# EHD2 EH domain containing 2 in Chlorocebus sabaeus [A0A0D9S2L7]

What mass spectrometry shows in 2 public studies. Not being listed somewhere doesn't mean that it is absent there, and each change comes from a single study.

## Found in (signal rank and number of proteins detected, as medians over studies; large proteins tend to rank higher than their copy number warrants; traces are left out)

COS-7 cells | rank 920 of 7900 (1 study)
Vero E6 cells (Chlorocebus sabaeus with Severe acute respiratory syndrome coronavirus 2) | rank 2200 of 6100 (1 study)
Vero E6 cells | rank 2300 of 6100 (1 study)